== Phosphatase (SCO6218), Streptomyces coelicolor ==

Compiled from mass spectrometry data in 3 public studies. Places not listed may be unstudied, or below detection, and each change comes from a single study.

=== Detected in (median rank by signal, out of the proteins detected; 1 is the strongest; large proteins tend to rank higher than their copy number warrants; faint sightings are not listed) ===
- cultured cells; #650 of 2000 (3 studies, 470 to 1300)

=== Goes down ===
- strain 2H1I vs wild type — Streptomyces coelicolor colonies grown on SFM agar — 2.3× (n=3)
- strain 9H1A vs wild type — Streptomyces coelicolor colonies grown on SFM agar — 2.8× (n=3)